Proteins of whole Chlamydomonas reinhardtii cells grown on acetate (1 to 323 of 1292)

This is a total protein extract from a cell wall-less, arginine-requiring laboratory strain of the green alga Chlamydomonas reinhardtii grown in light in Tris-acetate-phosphate (TAP) medium. TAP supplies acetate as a carbon source, so the cells grow both photosynthetically and on an organic substrate. The extract served as a reference for the proteome of purified mitochondria and mitoribosomes from the same cells.

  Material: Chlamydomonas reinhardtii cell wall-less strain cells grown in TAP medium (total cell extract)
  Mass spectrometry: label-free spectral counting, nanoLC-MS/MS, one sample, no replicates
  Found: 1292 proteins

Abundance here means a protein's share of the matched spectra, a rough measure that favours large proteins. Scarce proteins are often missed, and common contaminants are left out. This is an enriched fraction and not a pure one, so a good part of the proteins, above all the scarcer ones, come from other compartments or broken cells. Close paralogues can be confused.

1. rbcL Ribulose bisphosphate carboxylase large chain  1.2%
2. CHLRE_12g498600v5 Tr-type G domain-containing protein  1.1%
3. EFG2 Elongation factor 2  0.93%
4. METE Cobalamin-independent methionine synthase  0.91%
5. atpB ATP synthase subunit beta, chloroplastic  0.91%
6. CHLRE_01g042750v5 Aconitate hydratase, mitochondrial  0.83%
7. TUBB1 Tubulin beta-1/beta-2 chain  0.72%
8. ALDCHL Fructose-bisphosphate aldolase 1, chloroplastic  0.68%
9. PSBO Oxygen-evolving enhancer protein 1 of photosystem II  0.68%
10. SAH1 Adenosylhomocysteinase  0.66%
11. psbB Photosystem II CP47 reaction center protein  0.65%
12. CHLRE_02g141400v5 Phosphoenolpyruvate carboxykinase, splice variant  0.63%
13. PSBP Oxygen-evolving enhancer protein 2, chloroplastic  0.54%
14. Lhcb4 Chlorophyll a-b binding protein CP29  0.53%
15. ICL1 Isocitrate lyase  0.52%
16. ATP2 ATP synthase subunit beta, mitochondrial  0.52%
17. ACS3 Acetyl-coenzyme A synthetase  0.5%
18. atpA ATP synthase subunit alpha  0.49%
19. PGK1 Phosphoglycerate kinase  0.46%
20. tufA Elongation factor Tu, chloroplastic  0.45%
21. TRK1 Transketolase  0.45%
22. psbC Photosystem II CP43 reaction center protein  0.44%
23. HSP70A Heat shock protein 70A  0.44%
24. CHLRE_07g344400v5 Phosphoglycerate dehydrogenase  0.43%
25. MS1 Malate synthase  0.43%
26. TUBA1 Tubulin alpha-1 chain  0.43%
27. RPL4 Ribosomal protein L4  0.43%
28. psaA Photosystem I P700 chlorophyll a apoprotein A1  0.42%
29. GAPA Glyceraldehyde-3-phosphate dehydrogenase A, chloroplastic  0.42%
30. P53498 Actin  0.42%
31. CHLRE_09g392867v5 Uncharacterized protein  0.4%
32. HSP70B Heat shock protein 70B  0.4%
33. ADH1 Dual function alcohol dehydrogenase / acetaldehyde dehydrogenase  0.4%
34. CHLRE_01g044800v5 formate C-acetyltransferase  0.39%
35. PGH1 Enolase  0.39%
36. psbD Photosystem II D2 protein  0.39%
37. CHLRE_02g081250v5 Uncharacterized protein  0.38%
38. ABT ADP,ATP carrier protein  0.37%
39. METM S-adenosylmethionine synthase  0.37%
40. psaD Photosystem I reaction center subunit II, chloroplastic  0.37%
41. MITC14 Mitochondrial substrate carrier protein  0.34%
42. ATPC ATP synthase gamma chain, chloroplastic  0.33%
43. CHLRE_13g592200v5 Glutamine amidotransferase type-2 domain-containing protein  0.33%
44. Q9S9E0 Ferredoxin--NADP reductase, chloroplastic  0.32%
45. CHLRE_03g149100v5 Citrate synthase  0.32%
46. CHLRE_06g269050v5 NAD(P)-bd_dom domain-containing protein  0.32%
47. CHLRE_11g477950v5 ADP-ribosylglycohydrolase  0.32%
48. petA Cytochrome f  0.31%
49. cabII-1 Chlorophyll a-b binding protein of LHCII type I, chloroplastic  0.31%
50. psbA Photosystem II protein D1  0.3%
51. CHLRE_13g604650v5 Peptidase M24 domain-containing protein  0.3%
52. CHLRE_06g263250v5 Uncharacterized protein  0.29%
53. RBCS2 Ribulose bisphosphate carboxylase small subunit, chloroplastic 2  0.29%
54. AAI1 Acetohydroxy acid isomeroreductase  0.29%
55. CAT1 Catalase  0.29%
56. AST1 Aspartate aminotransferase  0.29%
57. Q42686 Malate dehydrogenase, mitochondrial  0.28%
58. ATPvA1 Vacuolar ATP synthase, subunit A  0.28%
59. PSAF Photosystem I reaction center subunit III, chloroplastic  0.27%
60. CHLREDRAFT_168484 Small ribosomal subunit protein eS1  0.27%
61. CHLRE_01g054500v5 NAD(P) transhydrogenase  0.27%
62. THS1 Threonine synthase  0.27%
63. psaB Photosystem I P700 chlorophyll a apoprotein A2  0.27%
64. CHLREDRAFT_188942 Eukaryotic initiation factor 4A-like protein  0.26%
65. LhcII-1.3 Chlorophyll a-b binding protein, chloroplastic  0.26%
66. CHLRE_01g050950v5 Geranylgeranyl reductase  0.26%
67. PDI Protein disulfide-isomerase  0.25%
68. CHLRE_04g214500v5 Isocitrate dehydrogenase  0.25%
69. AAA1 ADP,ATP carrier protein  0.25%
70. HDS1 1-hydroxy-2-methyl-2-(E)-butenyl 4-diphosphate synthase  0.25%
71. CHLRE_12g514050v5 Glutamine amidotransferase type-2 domain-containing protein  0.25%
72. rps3 30S ribosomal protein S3, chloroplastic  0.25%
73. PBGD1 Porphobilinogen deaminase  0.25%
74. PHOB Alpha-1,4 glucan phosphorylase  0.24%
75. LHCA9 Chlorophyll a-b binding protein, chloroplastic  0.24%
76. CHLRE_16g677000v5 Uncharacterized protein  0.24%
77. cpn60C Mitochondrial chaperonin 60  0.24%
78. CHLRE_08g359350v5 Biotin carboxylase  0.24%
79. ASA1 Mitochondrial F1F0 ATP synthase associated 60.6 kDa protein  0.24%
80. CHLRE_03g158900v5 Dihydrolipoamide acetyltransferase component of pyruvate dehydrogenase complex  0.24%
81. HSP90A Heat shock protein 90A  0.23%
82. RPL7a Ribosomal protein L7a  0.23%
83. P52908 14-3-3-like protein  0.23%
84. CHLRE_06g293950v5 Serine hydroxymethyltransferase  0.23%
85. PRKA Phosphoribulokinase, chloroplastic  0.23%
86. CHLRE_05g233800v5 Glycine--tRNA ligase  0.22%
87. CHLRE_01g032650v5 Transaldolase  0.22%
88. PORA Protochlorophyllide reductase, chloroplastic  0.22%
89. MDH2 Malate dehydrogenase  0.22%
90. GBP1 G-strand telomere binding protein 1  0.22%
91. ASA2 Mitochondrial F1F0 ATP synthase associated 45.5 kDa protein  0.22%
92. rps2 30S ribosomal protein S2, chloroplastic  0.21%
93. PSBQ Oxygen-evolving enhancer protein 3, chloroplastic  0.21%
94. LEU1L Isopropylmalate dehydratase, large subunit  0.21%
95. GSA Glutamate-1-semialdehyde 2,1-aminomutase, chloroplastic  0.21%
96. CHLRE_08g362450v5 Alpha-amylase  0.21%
97. A8J8Z2 Phosphoglucomutase  0.21%
98. EZY11 UDP-Glucose:protein transglucosylase  0.21%
99. CHLRE_04g222700v5 Elongation factor EF-3  0.21%
100. ASA4 Mitochondrial F1F0 ATP synthase associated 31.2 kDa protein  0.21%
101. PETO Cytochrome b6-f complex subunit petO, chloroplastic  0.21%
102. AGS1 Argininosuccinate synthase  0.21%
103. lhcb5 Chlorophyll a-b binding protein, chloroplastic  0.21%
104. CPN60B2 Chaperonin 60B2  0.2%
105. CHLRE_12g537200v5 Transket_pyr domain-containing protein  0.2%
106. CHLRE_02g076250v5 Elongation factor G, chloroplastic  0.2%
107. GAPC Glyceraldehyde-3-phosphate dehydrogenase, cytosolic  0.19%
108. LhcI-3 Chlorophyll a-b binding protein, chloroplastic  0.19%
109. CHLRE_07g325736v5 PAP_fibrillin domain-containing protein  0.19%
110. CHLRE_03g175400v5 Glucose-6-phosphate isomerase  0.19%
111. erb14 14-3-3 protein  0.19%
112. BIP1 Binding protein 1  0.19%
113. RPS14 Small ribosomal subunit protein uS11  0.19%
114. FAP Fatty acid photodecarboxylase, chloroplastic  0.19%
115. LhcI-5 Chlorophyll a-b binding protein, chloroplastic  0.19%
116. CHLRE_02g143200v5 Alanine--tRNA ligase  0.19%
117. LhcI-2 Chlorophyll a-b binding protein, chloroplastic  0.19%
118. CHLRE_04g231222v5 SRCR domain-containing protein  0.19%
119. GLN2 Glutamine synthetase  0.19%
120. GBLP Small ribosomal subunit protein RACK1  0.18%
121. TEF2 Rhodanese-like Ca-sensing receptor  0.18%
122. PST1 Phosphoserine aminotransferase  0.18%
123. FTSH2 Membrane AAA-metalloprotease  0.18%
124. FBP1 Fructose-1,6-bisphosphatase  0.18%
125. CHLRE_12g528000v5 CBS domain-containing protein  0.18%
126. RPS4 40S ribosomal protein S4  0.17%
127. RPS8 40S ribosomal protein S8  0.17%
128. PHOA Alpha-1,4 glucan phosphorylase  0.17%
129. RPL13 60S ribosomal protein L13  0.17%
130. RB38 38 kDa RNA-binding protein  0.17%
131. CHLRE_07g321400v5 Uncharacterized protein  0.17%
132. ATPvB Vacuolar proton pump subunit B  0.17%
133. FSD1 Superoxide dismutase  0.17%
134. RPL18a 60S ribosomal protein L18a  0.17%
135. CHLRE_09g394436v5 Inorganic pyrophosphatase  0.17%
136. RPS18 Ribosomal protein S18  0.17%
137. LHCA7 Chlorophyll a-b binding protein, chloroplastic  0.17%
138. CHLRE_12g537800v5 60S ribosomal protein L7  0.17%
139. CHLRE_13g567950v5 Glucose-1-phosphate adenylyltransferase  0.17%
140. CHLRE_06g258733v5 Pyruvate carboxyltransferase domain-containing protein  0.17%
141. PETs Polyprotein of EF-Ts, chloroplastic  0.17%
142. FAP162 Flagellar associated protein  0.16%
143. CHLRE_08g358580v5 Carbamoyl phosphate synthase arginine-specific large chain, chloroplastic  0.16%
144. CHLRE_18g749447v5 ACT domain-containing protein  0.16%
145. CHLRE_13g564250v5 Eukaryotic translation initiation factor 3 subunit A  0.16%
146. CHLRE_02g081050v5 Flagellar associated protein  0.16%
147. CHLRE_01g004300v5 Asparagine synthetase [glutamine-hydrolyzing]  0.16%
148. MPPA2 Mitochondrial processing peptidase alpha subunit  0.16%
149. thioredoxin 2-cys peroxiredoxin, chloroplastic  0.16%
150. LhcI-1 Chlorophyll a-b binding protein, chloroplastic  0.16%
151. CHLI1 Mg-protoporphyrin IX chelatase  0.16%
152. CDC48 Flagellar associated protein  0.16%
153. CHLRE_10g452450v5 Uncharacterized protein  0.16%
154. VIG1 Vasa intronic gene  0.16%
155. CYN38 Peptidyl-prolyl cis-trans isomerase, cyclophilin-type  0.16%
156. CHLRE_09g386758v5 Acetolactate synthase  0.16%
157. CHLRE_13g565850v5 Coatomer subunit alpha  0.16%
158. ATPF2 ATP synthase subunit b', chloroplastic  0.16%
159. ATO1 Acetyl-CoA acyltransferase  0.16%
160. CHLRE_06g272050v5 Phosphoglycerate mutase  0.16%
161. CHLRE_02g091100v5 Ribosomal protein L15  0.15%
162. UGD2 UDP-glucose 6-dehydrogenase  0.15%
163. HSP90C Heat shock protein 90C  0.15%
164. CHLRE_01g039300v5 Polyadenylate-binding protein  0.15%
165. CHLRE_04g217550v5 Eukaryotic translation initiation factor 3 subunit C  0.15%
166. FAP103 Nucleoside diphosphate kinase  0.15%
167. shmt Serine hydroxymethyltransferase  0.15%
168. CHLRE_01g002500v5 Uncharacterized protein  0.15%
169. NUOS1 NADH:ubiquinone oxidoreductase 76 kDa subunit  0.15%
170. TAL2 Transaldolase  0.15%
171. CHLRE_01g020918v5 M16C_associated domain-containing protein  0.15%
172. NADP-mdh NADP-malate dehydrogenase  0.15%
173. CHLRE_10g427700v5 RNA helicase  0.14%
174. GCSP Glycine cleavage system P protein  0.14%
175. RPL26 Ribosomal protein L26  0.14%
176. TRXM Thioredoxin M-type, chloroplastic  0.14%
177. PRX2 2-cys peroxiredoxin  0.14%
178. ASSD1 Aspartate semialdehyde dehydrogenase  0.14%
179. RPP0 60S acidic ribosomal protein P0  0.14%
180. LHCA2 Chlorophyll a-b binding protein, chloroplastic  0.14%
181. PRPL1 Ribosomal protein  0.14%
182. QCR1 Ubiquinol:cytochrome c oxidoreductase 50 kDa core 1 subunit  0.14%
183. GLN1 Glutamine synthetase cytosolic isozyme  0.14%
184. FTSH1 Membrane AAA-metalloprotease  0.14%
185. ppa2 Soluble inorganic pyrophosphatase 2  0.14%
186. Q84X74 Mitochondrial phosphate carrier 1, minor isoform  0.14%
187. STA6 Glucose-1-phosphate adenylyltransferase  0.14%
188. CHLRE_09g392350v5 RRM domain-containing protein  0.14%
189. CHLRE_01g013700v5 Uncharacterized protein  0.14%
190. A8J5F7 6-phosphogluconate dehydrogenase, decarboxylating  0.14%
191. AST3 Aspartate aminotransferase  0.14%
192. CHLRE_10g436550v5 Uncharacterized protein  0.14%
193. CHLRE_02g099850v5 Pyruvate dehydrogenase E1 component subunit alpha  0.14%
194. CHLRE_03g182050v5 Long chain acyl-CoA synthetase 1  0.14%
195. CHLRE_05g241950v5 Voltage-dependent anion-selective channel protein  0.14%
196. CHLRE_03g185550v5 FBPase domain-containing protein  0.14%
197. MET16 Adenylylphosphosulfate reductase  0.14%
198. SDH1 Succinate dehydrogenase [ubiquinone] flavoprotein subunit, mitochondrial  0.14%
199. CHLRE_15g635850v5 F-ATPase gamma subunit  0.13%
200. Q9STD3 Calreticulin  0.13%
201. CHLRE_02g101400v5 Clathrin heavy chain  0.13%
202. LhcI-4 Chlorophyll a-b binding protein, chloroplastic  0.13%
203. RPL9 Ribosomal protein L9  0.13%
204. RPS19 Ribosomal protein S19  0.13%
205. CHLRE_15g643550v5 SOR_SNZ domain-containing protein  0.13%
206. CHLRE_09g393200v5 Uncharacterized protein  0.13%
207. ycf78 Uncharacterized membrane protein ycf78  0.13%
208. CHLRE_16g690431v5 FAD-binding domain-containing protein  0.13%
209. HSP90B Heat shock protein 90B  0.13%
210. A8IQ05 Succinate--CoA ligase  0.13%
211. ACS2 Acetyl CoA synthetase  0.13%
212. CHLRE_03g193800v5 AA_TRNA_LIGASE_II domain-containing protein  0.13%
213. CHLRE_16g675650v5 Methylmalonate semi-aldehyde dehydrogenase  0.13%
214. EZY10 Adrenodoxin reductase  0.12%
215. CHLRE_14g621650v5 PKS_AT domain-containing protein  0.12%
216. RPL3 Ribosomal protein L3  0.12%
217. ASA3 Mitochondrial F1F0 ATP synthase associated 36.3 kDa protein  0.12%
218. CHLRE_06g261450v5 High mobility group protein  0.12%
219. CHLRE_12g500500v5 Methyltransferase  0.12%
220. CHLRE_16g695050v5 Uncharacterized protein  0.12%
221. CHLRE_10g439850v5 Transmembrane 9 superfamily member  0.12%
222. CHLRE_10g430501v5 PB1 domain-containing protein  0.12%
223. CHLRE_03g160500v5 Lysine--tRNA ligase  0.12%
224. RPL23a Ribosomal protein L23a  0.12%
225. EIF3B Eukaryotic translation initiation factor 3 subunit B  0.12%
226. CHLRE_03g152150v5 C2H2-type domain-containing protein  0.12%
227. CHLRE_01g005050v5 Golgi apparatus protein 1  0.12%
228. Ppx1 Protoporphyrinogen oxidase  0.12%
229. CHLH1 Magnesium chelatase subunit H  0.12%
230. AAD1 Acetohydroxyacid dehydratase  0.12%
231. CHLRE_10g429100v5 AA_TRNA_LIGASE_II domain-containing protein  0.12%
232. CHLRE_12g519100v5 Acetyl-CoA carboxylase  0.12%
233. RPS6 40S ribosomal protein S6  0.11%
234. EIF4G Eukaryotic initiation factor  0.11%
235. PSAH Photosystem I reaction center subunit VI, chloroplastic  0.11%
236. RPS7 40S ribosomal protein S7  0.11%
237. OGD2 Dihydrolipoamide succinyltransferase, oxoglutarate dehydrogenase E2 component  0.11%
238. CHLRE_06g258700v5 Uncharacterized protein  0.11%
239. LhcII-3 Chlorophyll a-b binding protein, chloroplastic  0.11%
240. LhcII-4 Chlorophyll a-b binding protein, chloroplastic  0.11%
241. CHLRE_12g535851v5 Ribosomal_L2_C domain-containing protein  0.11%
242. CHLRE_11g467400v5 Uncharacterized protein  0.11%
243. CHLRE_06g290950v5 Ribosomal_S7 domain-containing protein  0.11%
244. CHLRE_01g039250v5 S5 DRBM domain-containing protein  0.11%
245. RPS13 Ribosomal protein S13  0.11%
246. RPL19 Ribosomal protein L19  0.11%
247. CHLRE_08g364800v5 AIR synthase-related protein  0.11%
248. DPA1 LL-diaminopimelate aminotransferase  0.11%
249. psaC Photosystem I iron-sulfur center  0.11%
250. VIPP1 Chloroplast vesicle-inducing protein in plastids 1  0.11%
251. DEH1 Cytoplasmic DExD/H-box RNA helicase  0.11%
252. RPS16 Ribosomal protein S16  0.11%
253. CHLRE_02g143250v5 Isocitrate dehydrogenase  0.11%
254. CHLRE_10g433600v5 Methylenetetrahydrofolate reductase  0.11%
255. LHCA1 Chlorophyll a-b binding protein, chloroplastic  0.1%
256. RPL10 Ribosomal protein L10  0.1%
257. RPS27 Small ribosomal subunit protein eS27  0.1%
258. psbE Cytochrome b559 subunit alpha  0.1%
259. CHLRE_12g557600v5 ADK_lid domain-containing protein  0.1%
260. RPS9 Ribosomal protein S9, component of cytosolic 80S ribosome and 40S small subunit  0.1%
261. CHLRE_03g199535v5 Low molecular mass early light-induced protein  0.1%
262. RPL27a Ribosomal protein L27a  0.1%
263. CPN23 Chaperonin 23  0.1%
264. PSBR Photosystem II protein PSBR, chloroplastic  0.1%
265. GCSL Dihydrolipoyl dehydrogenase  0.1%
266. CHLRE_12g507400v5 Long-chain-fatty-acid--CoA ligase  0.1%
267. PYK1 Pyruvate kinase  0.1%
268. ALAD Delta-aminolevulinic acid dehydratase  0.1%
269. GDIC1 Guanosine nucleotide diphosphate dissociation inhibitor  0.1%
270. CHLRE_06g273700v5 PSII_BNR domain-containing protein  0.1%
271. RPL14 Ribosomal protein L14  0.1%
272. CHLRE_12g512000v5 Golgi apparatus protein 1  0.1%
273. PRPL3 Plastid ribosomal protein L3  0.099%
274. CHLRE_13g581650v5 Uncharacterized protein  0.099%
275. SHMT3 Serine hydroxymethyltransferase  0.099%
276. IDS1 4-hydroxy-3-methylbut-2-enyl diphosphate reductase  0.099%
277. FUM1 Fumarate hydratase  0.099%
278. LEU1S Isopropylmalate dehydratase, small subunit  0.099%
279. RPL5 Ribosomal protein L5  0.099%
280. CHLRE_11g478800v5 Uncharacterized protein  0.099%
281. CHLRE_16g696000v5 Uncharacterized protein  0.099%
282. CHLRE_12g495850v5 3-oxoacyl-[acyl-carrier-protein] reductase  0.099%
283. CHLRE_06g250902v5 methionine synthase  0.095%
284. PURA Adenylosuccinate synthetase, chloroplastic  0.095%
285. CHLREDRAFT_126059 Small ribosomal subunit protein uS2  0.095%
286. SDH2 Succinate dehydrogenase [ubiquinone] iron-sulfur subunit, mitochondrial  0.095%
287. RPS17 Ribosomal protein S17  0.095%
288. CHLRE_09g391097v5 Large ribosomal subunit protein eL24-related N-terminal domain-containing protein  0.095%
289. ppa1 Soluble inorganic pyrophosphatase 1, chloroplastic  0.095%
290. CHLRE_11g467350v5 Acyl-coenzyme A oxidase  0.095%
291. atpF ATP synthase subunit b, chloroplastic  0.095%
292. rpl2 Large ribosomal subunit protein uL2c  0.095%
293. RPL10A Large ribosomal subunit protein uL1  0.095%
294. DXS1 1-deoxy-D-xylulose 5-phosphate synthase  0.095%
295. CHLRE_11g477300v5 Phosphatase PP2A regulatory subunit A/Splicing factor 3B subunit 1-like HEAT repeat domain-containing protein  0.091%
296. Rap38 38 kDa ribosome-associated protein  0.091%
297. CHLRE_05g237450v5 Ribosom_S30AE_C domain-containing protein  0.091%
298. CHLRE_09g407700v5 Uncharacterized protein  0.091%
299. CHLRE_06g279150v5 Aspartyl-tRNA synthetase  0.091%
300. CHLRE_06g273300v5 AA_TRNA_LIGASE_II domain-containing protein  0.091%
301. PRPS5 Plastid ribosomal protein S5  0.091%
302. RPL6 Ribosomal protein L6  0.091%
303. CHLRE_17g700750v5 GPR1/FUN34/yaaH family protein  0.091%
304. UBA1 Ubiquitin-activating enzyme E1  0.091%
305. RPS11 Ribosomal protein S11  0.091%
306. CHLRE_01g048950v5 OMPdecase domain-containing protein  0.091%
307. CHLRE_43g760497v5 Clp R domain-containing protein  0.091%
308. CHLRE_07g337650v5 Pyruvate dehydrogenase E1 component subunit alpha  0.091%
309. CHLRE_06g294950v5 Uncharacterized protein  0.087%
310. CHLRE_04g217921v5 Coatomer subunit beta  0.087%
311. Pmp1 LciB  0.087%
312. CHLRE_01g016514v5 Dihydrolipoyl dehydrogenase  0.087%
313. CHLRE_14g633750v5 TOG domain-containing protein  0.087%
314. RPS27a Ribosomal protein S27a  0.087%
315. CHLREDRAFT_179100 Predicted protein  0.087%
316. ATPD ATP synthase delta chain, chloroplastic  0.087%
317. CHLRE_01g034400v5 Glucosamine_iso domain-containing protein  0.087%
318. CHLRE_10g441400v5 Nop domain-containing protein  0.087%
319. CHLRE_06g278255v5 Uncharacterized protein  0.087%
320. PHOT Phototropin  0.087%
321. Lhcb3 Chlorophyll a-b binding protein, chloroplastic  0.087%
322. SHKA1 Phospho-2-dehydro-3-deoxyheptonate aldolase  0.087%
323. PSAE Photosystem I reaction center subunit IV, chloroplastic  0.087%

The list is led by the Rubisco large chain, elongation factor 2, methionine synthase and chloroplast ATP synthase, and photosystem II, light-harvesting and Calvin cycle proteins are prominent. Isocitrate lyase, malate synthase and acetyl-CoA synthetase also rank highly, which fits the glyoxylate cycle being active in cells fed with acetate.